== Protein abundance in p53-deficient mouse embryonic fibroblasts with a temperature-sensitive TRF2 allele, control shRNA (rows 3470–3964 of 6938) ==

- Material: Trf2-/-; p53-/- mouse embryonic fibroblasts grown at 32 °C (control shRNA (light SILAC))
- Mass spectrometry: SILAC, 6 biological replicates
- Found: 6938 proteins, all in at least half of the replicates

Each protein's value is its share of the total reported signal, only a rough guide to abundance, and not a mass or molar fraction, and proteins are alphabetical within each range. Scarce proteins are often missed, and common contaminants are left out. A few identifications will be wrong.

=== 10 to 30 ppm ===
5730455P16Rik; Abcb6; Acap2; Acbd6; Acp2; Acy3; Adprs; Agpat4; Ahcyl2; Aif1l; Ak5; Aldh4a1; Alkbh3; Amfr; Ankrd28; Apmap; Arf2; Arfgef1; Arhgef25; Arl6; Arl6ip5; Armc8; Ascc1; Asf1a; Asrgl1.
Aup1; Aurkb; Ca5b; Cactin; Camsap2; Carmil1; Carnmt1; Cavin3; Ccdc137; Ccdc86; Ccnb1; Ccnd1; Ccnk; Cdc42ep1; Cdc42ep4; Cdk12; Cgnl1; Chm; Chmp3; Chmp6; Chtf18; Chuk; Cmc1; Cog6; Copz2.
Cox15; Cox17; Cpped1; Crip2; Crlf3; Ctu1; D8Ertd738e; Ddx28; Ddx49; Decr1; Derl1; Dis3l2; Dnajc24; Ebf2; Echdc3; Eed; Efcab3; Ehbp1; Ehmt1; Ehmt2; Epdr1; Erbb2; Fads3; Fbln2; Fbxo22.
Fbxo6; Fbxw8; Fdx1; Fdxr; Fkbp15; Fnbp1; Fntb; Fosl2; Frmd4a; Fsaf1; Fxn; Gabarapl2; Gadd45gip1; Gan; Gcc1; Ghitm; Gins3; Gins4; Glrx2; Gmpr2; Gopc; Gpatch8; Gpx8; Gripap1; Grk2.
Gtf2h2; Gtf3c1; Guk1; Haghl; Haus1; Haus4; Hdac4; Herc2; Hs2st1; Hsdl2; Htt; Ifit2; Inpp5f; IntS13; Ints5; Ints9; Irgq; Itch; Itpr1; Jmjd1c; Kctd5; Kdm2a; Kif20b; Kif3b; Knstrn.
Kti12; Lamtor3; Lcmt1; Lgmn; Lipa; Lix1l; Llph; Lrch3; Lrrc8c; Lrrfip2; Ltbp3; Lyrm4; Man2c1; Map1lc3a; Map3k20; Mapkapk2; Marchf5; Mbd2; Med1; Med12; Med14; Mettl13; Mff; Mia2; Micall2.
Mlf2; Mocs3; Morf4l2; Mrfap1; Mrpl10; Mrpl14; Mrpl43; Mrpl45; Mrpl49; Mrps28; Mtfr1l; Mycbp; Naa11; Ncapd3; Ncor1; Ndufa12; Ndufa2; Ndufa7; Nemf; Nexn; Nf1; Nherf2; Nid1; Nom1; Nsd2.
Nsd3; Nsun5; Ntpcr; Nudt16l1; Nxt1; Ogfod1; Osbpl1a; Otud7b; P3h4; Pak3; Parg; Parp3; Paxbp1; Pccb; Pdcl; Pdk1; Phka1; Pip4k2b; Pip4k2c; Plcd3; Plod2; Poglut1; Poglut2; Polb; Pold2.
Polr1b; Polr2d; Polr2j; Ppp1r35; Prepl; Prkrip1; Prxl2a; Psmf1; Ptgfrn; Ptp4a2; Pum2; Pwwp3a; Rab43; Rabggtb; Rabif; Rad51; Raph1; Rasa3; Rbp1; Relch; Riok2; Rlig1; Rnaseh2b; Rnf213; Rnf7.
Rngtt; Rpe; Rprd1a; Rps6ka1; Saal1; Scamp2; Scd2; Scrn2; Sdf2; Sdf2l1; Selenos; Serhl; Serpinb9; Serpinb9b; Sh3bp4; Sh3pxd2a; Shc1; Slc25a17; Slc44a2; Slmap; Smarcd1; Smpdl3b; Snapin; Snf8; Sorbs3.
Sorcs2; Sos1; Spg21; Stim1; Stx4; Stx8; Stxbp3; Supt4h1b/Supt4h1a; Suz12; Tab1; Tbc1d13; Tbl2; Tcf3; Tcirg1; Tex264; Timeless; Timm17a; Tmem126a; Tmem256; Tmem30a; Tnfaip8; Tnrc6b; Tom1l2; Top3b; Tor1b.
Tpbg; Trim24; Trim32; Trim56; Trip4; Trmt11; Trmt1l; Tspo; Tssc4; Ttc21b; Ttc39b; Ube2g1; Ube2g2; Ube2j1; Ubxn6; Ubxn7; Ugt1a6; Ugt1a7; Upf3b; Urb2; Utp25; Vkorc1l1; Vps11; Vps16; Vps33a.
Vps37c; Vps50; Vps52; Wasl; Wls; Zbtb8os; Znf106; Znf706; Znhit6; Zzef1.

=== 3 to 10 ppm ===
Aar2; Adgre5; Ado; Aftph; Agfg2; Agl; Alkbh5; Ankrd13a; Arih2; Atad2; Bad; Bcar1; Bcl9l; Bclaf3; Bmp2k; Cadm1; Camsap1; Ccdc186; Cd2bp2; Cd47; Cda; Cdc42bpa.
Cenpe; Ciao2b; Cog5; Col11a1; Col6a3; Commd10; Commd5; Cox7a2l; Cybc1; Dbr1; Dctn6; Derl2/Derl3; Derpc; Dgke; Dhrs13; Dhrs7; Dip2a; Dmap1; Dnajc1; Dph2; Dph6; Dtd1.
Ecd; Ece1; Eloa; Eml3; Enpp4; Ensa; Eri3; Erlec1; Fez2; Fn3krp; Frs2; Ftsj1; Fuca2; Fyttd1; Gale; Galnt7; Gbe1; Gltp; Gnpat; Gosr2; Gpn1; Gsdme.
H6pd; Hdac3; Helz; Hs1bp3; Hspa13; Il1rl1; Impa2; Ints12; Iqsec1; Kif22; Kifap3; Kirrel1; Knl1; Kyat3; Lamtor2; Leo1; Lias; Lonp2; Man2b2; Manba; Mapk8ip3; Med16.
Med20; Med27; Mex3d; Mnat1; Mrpl13; Mrpl3; Mrpl38; Mrpl4; Mrpl53; Mrps33; Msra; Mtmr3; Mtmr9; Mxra7; Myd88; Mzt1; Nadk2; Nanp; Nbas; Ncbp3; Ndel1; Ndufb3.
Nipsnap3b; Nradd; Nup42; Odr4; Ovca2; Paip2; Parvb; Pdpr; Phactr4; Phkb; Pi4ka; Plp2; Plpp3; Pml; Pofut2; Polr2l; Polr3a; Ppox; Ppp2r5a; Ppp2r5e; Ppp4r3a; Ptpmt1.
Ptprk; Uncharacterized protein CXorf38 homolog (Q8C5K5); Qtrt2; Rabgef1; Ramac; Ranbp9; Rap2b; Rbm12b1; Rbm4; Rbm6; Rbpms2; Rcor1; Rfx1; Rmdn3; Rp2; Rpp25l; Rsrc1; Runx2; Scarf2; Sfswap; Sil1; Sipa1l3.
Sord; Spout1; Srsf4; Taf10; Taf5l; Tars3; Tbc1d23; Tbc1d2b; Tdg; Tmem120a; Tnip1; Tor1a; Trit1; Tsc22d2; Tspan3; Tspan9; Tti1; Tubb4a; Txnl4a; Usp3; Virma; Vps37b.
Vps41; Vti1b; Wdr35; Wdr44; Wwp2; Yipf5; Zc2hc1a; Zc3h13; Zwilch.